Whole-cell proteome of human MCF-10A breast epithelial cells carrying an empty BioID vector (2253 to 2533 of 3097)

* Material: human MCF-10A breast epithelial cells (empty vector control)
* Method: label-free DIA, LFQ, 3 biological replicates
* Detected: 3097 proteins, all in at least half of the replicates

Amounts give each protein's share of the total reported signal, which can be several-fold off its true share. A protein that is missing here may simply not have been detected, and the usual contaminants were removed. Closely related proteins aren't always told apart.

ARIH1 (E3 ubiquitin-protein ligase ARIH1): 26 ppm; MMS19 (MMS19 nucleotide excision repair protein homolog): 26 ppm; RBM27 (RNA-binding protein 27): 25 ppm; STAMBP (STAM-binding protein): 25 ppm; RMDN1 (Regulator of microtubule dynamics protein 1): 25 ppm; CDK11B/CDK11A (Cyclin-dependent kinase 11B): 25 ppm; NOSIP (Nitric oxide synthase-interacting protein): 25 ppm; PPIE (Peptidyl-prolyl cis-trans isomerase E): 25 ppm; SCYL1 (N-terminal kinase-like protein): 25 ppm.
RPRD2 (Regulation of nuclear pre-mRNA domain-containing protein 2): 25 ppm; MRPS24 (Small ribosomal subunit protein uS3m): 25 ppm; SREK1 (Splicing regulatory glutamine/lysine-rich protein 1): 25 ppm; AKAP8L (A-kinase anchor protein 8-like): 25 ppm; SCAF4 (SR-related and CTD-associated factor 4): 25 ppm; EPB41L2 (Band 4.1-like protein 2): 25 ppm; RAB9A (Ras-related protein Rab-9A): 25 ppm; ARF5 (ADP-ribosylation factor 5): 25 ppm; GCLC (Glutamate--cysteine ligase catalytic subunit): 25 ppm.
TXNRD2 (Thioredoxin reductase 2, mitochondrial): 25 ppm; GPKOW (G-patch domain and KOW motifs-containing protein): 25 ppm; LEMD3 (Inner nuclear membrane protein Man1): 25 ppm; PSMG1 (Proteasome assembly chaperone 1): 25 ppm; UTRN (Utrophin): 25 ppm; RBM34 (RNA-binding protein 34): 25 ppm; HLA-B (HLA class I histocompatibility antigen, B alpha chain): 25 ppm; TTC4 (Tetratricopeptide repeat protein 4): 25 ppm; ADRM1 (Proteasomal ubiquitin receptor ADRM1): 25 ppm.
MRPL24 (Large ribosomal subunit protein uL24m): 25 ppm; DHPS (Deoxyhypusine synthase): 25 ppm; DDX56 (Probable ATP-dependent RNA helicase DDX56): 25 ppm; SLC38A2 (Sodium-coupled neutral amino acid symporter 2): 25 ppm; CFDP1 (Craniofacial development protein 1): 25 ppm; HERC4 (Probable E3 ubiquitin-protein ligase HERC4): 25 ppm; SEC24A (Protein transport protein Sec24A): 25 ppm; NADK2 (NAD kinase 2, mitochondrial): 25 ppm; STAG2 (Cohesin subunit SA-2): 25 ppm.
AP3S1 (AP-3 complex subunit sigma-1): 24 ppm; TOMM5 (Mitochondrial import receptor subunit TOM5 homolog): 24 ppm; SH3GLB2 (Endophilin-B2): 24 ppm; PPM1A (Protein phosphatase 1A): 24 ppm; ACOX1 (Peroxisomal acyl-coenzyme A oxidase 1): 24 ppm; PAPOLA (Poly(A) polymerase alpha): 24 ppm; STRN3 (Striatin-3): 24 ppm; RPL22L1 (Ribosomal protein eL22-like): 24 ppm; EXOSC7 (Exosome complex component RRP42): 24 ppm.
NT5E (5'-nucleotidase): 24 ppm; FAM114A2 (Protein FAM114A2): 24 ppm; DRAP1 (Dr1-associated corepressor): 24 ppm; EIF4G3 (Eukaryotic translation initiation factor 4 gamma 3): 24 ppm; LACTB2 (Endoribonuclease LACTB2): 24 ppm; SARG (Specifically androgen-regulated gene protein): 24 ppm; PTRHD1 (Putative peptidyl-tRNA hydrolase PTRHD1): 24 ppm; ARMC6 (Armadillo repeat-containing protein 6): 24 ppm; PPAN (Suppressor of SWI4 1 homolog): 24 ppm.
IWS1 (Protein IWS1 homolog): 24 ppm; PPP4C (Serine/threonine-protein phosphatase 4 catalytic subunit): 24 ppm; ARL1 (ADP-ribosylation factor-like protein 1): 24 ppm; TSPO (Translocator protein): 24 ppm; STT3B (Dolichyl-diphosphooligosaccharide--protein glycosyltransferase subunit STT3B): 24 ppm; PPP1CC (Serine/threonine-protein phosphatase PP1-gamma catalytic subunit): 24 ppm; ABCB10 (ATP-binding cassette sub-family B member 10, mitochondrial): 24 ppm; CPSF2 (Cleavage and polyadenylation specificity factor subunit 2): 24 ppm; EXOSC5 (Exosome complex component RRP46): 24 ppm.
ARF6 (ADP-ribosylation factor 6): 24 ppm; CD46 (Membrane cofactor protein): 24 ppm; PPP4R3A (Serine/threonine-protein phosphatase 4 regulatory subunit 3A): 23 ppm; CDH13 (Cadherin-13): 23 ppm; LLPH (Protein LLP homolog): 23 ppm; IRGQ (Immunity-related GTPase family Q protein): 23 ppm; TUBGCP2 (Gamma-tubulin complex component 2): 23 ppm; NDUFA3 (NADH dehydrogenase [ubiquinone] 1 alpha subcomplex subunit 3): 23 ppm; CD47 (Leukocyte surface antigen CD47): 23 ppm.
XRCC1 (DNA repair protein XRCC1): 23 ppm; ISOC2 (Isochorismatase domain-containing protein 2): 23 ppm; NIF3L1 (NIF3-like protein 1): 23 ppm; OSBPL11 (Oxysterol-binding protein-related protein 11): 23 ppm; WDR3 (WD repeat-containing protein 3): 23 ppm; PCCB (Propionyl-CoA carboxylase beta chain, mitochondrial): 23 ppm; ARL6IP4 (ADP-ribosylation factor-like protein 6-interacting protein 4): 23 ppm; UBAP2 (Ubiquitin-associated protein 2): 23 ppm; EML2 (Echinoderm microtubule-associated protein-like 2): 23 ppm.
MSI2 (RNA-binding protein Musashi homolog 2): 23 ppm; COA7 (Cytochrome c oxidase assembly factor 7): 23 ppm; GOPC (Golgi-associated PDZ and coiled-coil motif-containing protein): 23 ppm; GTPBP1 (GTP-binding protein 1): 23 ppm; SCRN1 (Secernin-1): 23 ppm; MPRIP (Myosin phosphatase Rho-interacting protein): 23 ppm; PITHD1 (PITH domain-containing protein 1): 23 ppm; TBL2 (Transducin beta-like protein 2): 23 ppm; SULT1A1/SULT1A2 (Sulfotransferase 1A1): 23 ppm.
CCDC51 (Mitochondrial potassium channel): 23 ppm; WDR5 (WD repeat-containing protein 5): 23 ppm; POGZ (Pogo transposable element with ZNF domain): 23 ppm; SYNJ2BP (Synaptojanin-2-binding protein): 23 ppm; PITPNA (Phosphatidylinositol transfer protein alpha isoform): 23 ppm; FBXO2 (F-box only protein 2): 23 ppm; FAHD2A/FAHD2B (Oxaloacetate tautomerase FAHD2A, mitochondrial): 22 ppm; ANKFY1 (Rabankyrin-5): 22 ppm; PACSIN3 (Protein kinase C and casein kinase substrate in neurons protein 3): 22 ppm.
B4GALT1 (Beta-1,4-galactosyltransferase 1): 22 ppm; ZNF638 (Zinc finger protein 638): 22 ppm; DHFR (Dihydrofolate reductase): 22 ppm; PHAX (Phosphorylated adapter RNA export protein): 22 ppm; PAF1 (RNA polymerase II-associated factor 1 homolog): 22 ppm; RCL1 (RNA 3'-terminal phosphate cyclase-like protein): 22 ppm; WDR26 (WD repeat-containing protein 26): 22 ppm; NIP7 (60S ribosome subunit biogenesis protein NIP7 homolog): 22 ppm; DDX24 (ATP-dependent RNA helicase DDX24): 22 ppm.
FIP1L1 (Pre-mRNA 3'-end-processing factor FIP1): 22 ppm; DHX36 (ATP-dependent DNA/RNA helicase DHX36): 22 ppm; FTO (Alpha-ketoglutarate-dependent dioxygenase FTO): 22 ppm; MAP1S (Microtubule-associated protein 1S): 22 ppm; WDR75 (WD repeat-containing protein 75): 22 ppm; SUMF2 (Inactive C-alpha-formylglycine-generating enzyme 2): 22 ppm; TGFBI (Transforming growth factor-beta-induced protein ig-h3): 22 ppm; CUL4A (Cullin-4A): 22 ppm; GTF3C5 (General transcription factor 3C polypeptide 5): 22 ppm.
HTATSF1 (17S U2 SnRNP complex component HTATSF1): 22 ppm; PRPSAP1 (Phosphoribosyl pyrophosphate synthase-associated protein 1): 22 ppm; GOLGA3 (Golgin subfamily A member 3): 22 ppm; MRPS35 (Small ribosomal subunit protein mS35): 22 ppm; CASP1 (Caspase-1): 22 ppm; MRPL41 (Large ribosomal subunit protein mL41): 22 ppm; NVL (Nuclear valosin-containing protein-like): 22 ppm; DCAF13 (DDB1- and CUL4-associated factor 13): 22 ppm; ATP6V1F (V-type proton ATPase subunit F): 22 ppm.
DHX8 (ATP-dependent RNA helicase DHX8): 22 ppm; UTP18 (U3 small nucleolar RNA-associated protein 18 homolog): 22 ppm; TBC1D9B (TBC1 domain family member 9B): 22 ppm; CFL2 (Cofilin-2): 22 ppm; SEC11A (Signal peptidase complex catalytic subunit SEC11A): 22 ppm; MT-ATP8 (ATP synthase F(0) complex subunit 8): 22 ppm; RPAP3 (RNA polymerase II-associated protein 3): 22 ppm; MEPCE (7SK snRNA methylphosphate capping enzyme): 22 ppm; SEC24B (Protein transport protein Sec24B): 21 ppm.
SNCA (Alpha-synuclein): 21 ppm; SAFB2 (Scaffold attachment factor B2): 21 ppm; DR1 (Protein Dr1): 21 ppm; CHI3L1 (Chitinase-3-like protein 1): 21 ppm; ARL2BP (ADP-ribosylation factor-like protein 2-binding protein): 21 ppm; GOLM1 (Golgi membrane protein 1): 21 ppm; ATXN2 (Ataxin-2): 21 ppm; TRNT1 (CCA tRNA nucleotidyltransferase 1, mitochondrial): 21 ppm; CCDC43 (Coiled-coil domain-containing protein 43): 21 ppm.
CUL5 (Cullin-5): 21 ppm; NOC4L (Nucleolar complex protein 4 homolog): 21 ppm; EML4 (Echinoderm microtubule-associated protein-like 4): 21 ppm; STIM1 (Stromal interaction molecule 1): 21 ppm; PIN4 (Peptidyl-prolyl cis-trans isomerase NIMA-interacting 4): 21 ppm; DCTN4 (Dynactin subunit 4): 21 ppm; SWAP70 (Switch-associated protein 70): 21 ppm; RRM2B (Ribonucleoside-diphosphate reductase subunit M2 B): 21 ppm; MRPL22 (Large ribosomal subunit protein uL22m): 21 ppm.
NELFB (Negative elongation factor B): 21 ppm; ILKAP (Integrin-linked kinase-associated serine/threonine phosphatase 2C): 21 ppm; HEBP1 (Heme-binding protein 1): 21 ppm; GTF2B (Transcription initiation factor IIB): 21 ppm; SCCPDH (Saccharopine dehydrogenase-like oxidoreductase): 21 ppm; PEX14 (Peroxisomal membrane protein PEX14): 21 ppm; PAM16 (Mitochondrial import inner membrane translocase subunit TIM16): 21 ppm; ARFGAP1 (ADP-ribosylation factor GTPase-activating protein 1): 21 ppm; RAP1A (Ras-related protein Rap-1A): 21 ppm.
POLR2C (DNA-directed RNA polymerase II subunit RPB3): 21 ppm; NUP85 (Nuclear pore complex protein Nup85): 21 ppm; ABRAXAS2 (BRISC complex subunit Abraxas 2): 21 ppm; HAX1 (HCLS1-associated protein X-1): 21 ppm; MICALL1 (MICAL-like protein 1): 21 ppm; RNF40 (E3 ubiquitin-protein ligase BRE1B): 21 ppm; ATP6V0A1 (V-type proton ATPase 116 kDa subunit a 1): 20 ppm; YTHDF3 (YTH domain-containing family protein 3): 20 ppm; WASF2 (Actin-binding protein WASF2): 20 ppm.
WDR74 (WD repeat-containing protein 74): 20 ppm; TRUB1 (Pseudouridylate synthase TRUB1): 20 ppm; DPM1 (Dolichol-phosphate mannosyltransferase subunit 1): 20 ppm; FKBP10 (Peptidyl-prolyl cis-trans isomerase FKBP10): 20 ppm; ACSF3 (Malonate--CoA ligase ACSF3, mitochondrial): 20 ppm; SDAD1 (Protein SDA1 homolog): 20 ppm; ADPRS (ADP-ribosylhydrolase ARH3): 20 ppm; RPP30 (Ribonuclease P protein subunit p30): 20 ppm; ISCU (Iron-sulfur cluster assembly enzyme ISCU): 20 ppm.
NUP210 (Nuclear pore membrane glycoprotein 210): 20 ppm; LYRM7 (Complex III assembly factor LYRM7): 20 ppm; NTMT1 (N-terminal Xaa-Pro-Lys N-methyltransferase 1): 20 ppm; RHEB (GTP-binding protein Rheb): 20 ppm; MRPL55 (Large ribosomal subunit protein mL55): 20 ppm; ASCC3 (Activating signal cointegrator 1 complex subunit 3): 20 ppm; CCNK (Cyclin-K): 20 ppm; BRD4 (Bromodomain-containing protein 4): 20 ppm; NUP160 (Nuclear pore complex protein Nup160): 20 ppm.
PNO1 (RNA-binding protein PNO1): 20 ppm; DCAF8 (DDB1- and CUL4-associated factor 8): 20 ppm; TERF2IP (Telomeric repeat-binding factor 2-interacting protein 1): 20 ppm; PPM1F (Protein phosphatase 1F): 20 ppm; AP1S1 (AP-1 complex subunit sigma-1A): 20 ppm; UBE2Q1 (Ubiquitin-conjugating enzyme E2 Q1): 20 ppm; MDN1 (Midasin): 20 ppm; TIMM10 (Mitochondrial import inner membrane translocase subunit Tim10): 20 ppm; UBE2G2 (Ubiquitin-conjugating enzyme E2 G2): 20 ppm.
SKIC3 (Superkiller complex protein 3): 20 ppm; PPP4R2 (Serine/threonine-protein phosphatase 4 regulatory subunit 2): 20 ppm; GLYR1 (Cytokine-like nuclear factor N-PAC): 20 ppm; TRIR (Telomerase RNA component interacting RNase): 20 ppm; MRPS14 (Small ribosomal subunit protein uS14m): 20 ppm; OSTF1 (Osteoclast-stimulating factor 1): 19 ppm; VPS45 (Vacuolar protein sorting-associated protein 45): 19 ppm; DCAF7 (DDB1- and CUL4-associated factor 7): 19 ppm; GOLIM4 (Golgi integral membrane protein 4): 19 ppm.
GALK1 (Galactokinase): 19 ppm; COPG2 (Coatomer subunit gamma-2): 19 ppm; IGBP1 (Immunoglobulin-binding protein 1): 19 ppm; ADAM9 (Disintegrin and metalloproteinase domain-containing protein 9): 19 ppm; CD14 (Monocyte differentiation antigen CD14): 19 ppm; PWP1 (Periodic tryptophan protein 1 homolog): 19 ppm; RRP8 (Ribosomal RNA-processing protein 8): 19 ppm; AHCTF1 (Protein ELYS): 19 ppm; STXBP2 (Syntaxin-binding protein 2): 19 ppm.
C12orf57 (Protein C10): 19 ppm; PPCS (Phosphopantothenate--cysteine ligase): 19 ppm; CPT1A (Carnitine O-palmitoyltransferase 1, liver isoform): 19 ppm; CWC27 (Spliceosome-associated protein CWC27 homolog): 19 ppm; LARP4 (La-related protein 4): 19 ppm; BDH1 (D-beta-hydroxybutyrate dehydrogenase, mitochondrial): 19 ppm; UQCC2 (Ubiquinol-cytochrome c reductase complex assembly factor 2): 19 ppm; NME3 (Nucleoside diphosphate kinase 3): 19 ppm; FLAD1 (FAD synthase): 19 ppm.
YTHDC2 (3'-5' RNA helicase YTHDC2): 19 ppm; RPS6KA1 (Ribosomal protein S6 kinase alpha-1): 19 ppm; DDRGK1 (DDRGK domain-containing protein 1): 19 ppm; CMAS (N-acylneuraminate cytidylyltransferase): 19 ppm; MRPS30 (Large ribosomal subunit protein mL65): 19 ppm; PEF1 (Peflin): 19 ppm; CHAMP1 (Chromosome alignment-maintaining phosphoprotein 1): 19 ppm; MYO5A (Unconventional myosin-Va): 18 ppm; NUCB2 (Nucleobindin-2): 18 ppm.
GGPS1 (Geranylgeranyl pyrophosphate synthase): 18 ppm; MAP10 (Microtubule-associated protein 10): 18 ppm; ANXA8L1 (Annexin A8-like protein 1): 18 ppm; PALS2 (Protein PALS2): 18 ppm; COASY (Bifunctional coenzyme A synthase): 18 ppm; SHTN1 (Shootin-1): 18 ppm; SELENOF (Selenoprotein F): 18 ppm; MRPS26 (Small ribosomal subunit protein mS26): 18 ppm; RBM42 (RNA-binding protein 42): 18 ppm.
DNASE2 (Deoxyribonuclease-2-alpha): 18 ppm; MRPL48 (Large ribosomal subunit protein mL48): 18 ppm; CDK2 (Cyclin-dependent kinase 2): 18 ppm; PRCC (Proline-rich protein PRCC): 18 ppm; GBP1 (Guanylate-binding protein 1): 18 ppm; ZC3H4 (Zinc finger CCCH domain-containing protein 4): 18 ppm; PI4K2A (Phosphatidylinositol 4-kinase type 2-alpha): 18 ppm; SVIL (Supervillin): 18 ppm; PPIC (Peptidyl-prolyl cis-trans isomerase C): 18 ppm.
OGA (Protein O-GlcNAcase): 18 ppm; COPS7A (COP9 signalosome complex subunit 7a): 18 ppm; CLASP1 (CLIP-associating protein 1): 18 ppm; MLKL (Mixed lineage kinase domain-like protein): 18 ppm; CCDC22 (Coiled-coil domain-containing protein 22): 18 ppm; THOC6 (THO complex subunit 6): 18 ppm; SIN3A (Paired amphipathic helix protein Sin3a): 18 ppm; TRIP13 (Pachytene checkpoint protein 2 homolog): 18 ppm; IGF2R (Cation-independent mannose-6-phosphate receptor): 18 ppm.
MAPK13 (Mitogen-activated protein kinase 13): 18 ppm; NHLRC2 (NHL repeat-containing protein 2): 18 ppm; RETSAT (All-trans-retinol 13,14-reductase): 18 ppm; MPDU1 (Mannose-P-dolichol utilization defect 1 protein): 18 ppm; MYO18A (Unconventional myosin-XVIIIa): 18 ppm; CNOT2 (CCR4-NOT transcription complex subunit 2): 18 ppm; HIGD2A (HIG1 domain family member 2A, mitochondrial): 18 ppm; CLPTM1 (Putative lipid scramblase CLPTM1): 18 ppm; SCYL2 (SCY1-like protein 2): 18 ppm.
TIMM8B (Mitochondrial import inner membrane translocase subunit Tim8 B): 18 ppm; POLR2M (DNA-directed RNA polymerase II subunit GRINL1A, isoforms 4/5): 18 ppm; BRI3BP (BRI3-binding protein): 18 ppm; GID8 (Glucose-induced degradation protein 8 homolog): 17 ppm; FHOD1 (FH1/FH2 domain-containing protein 1): 17 ppm; TMED1 (Transmembrane emp24 domain-containing protein 1): 17 ppm; RALB (Ras-related protein Ral-B): 17 ppm; RAB34 (Ras-related protein Rab-34): 17 ppm; WDR55 (WD repeat-containing protein 55): 17 ppm.
COL17A1 (Collagen alpha-1(XVII) chain): 17 ppm; ACOT13 (Acyl-coenzyme A thioesterase 13): 17 ppm.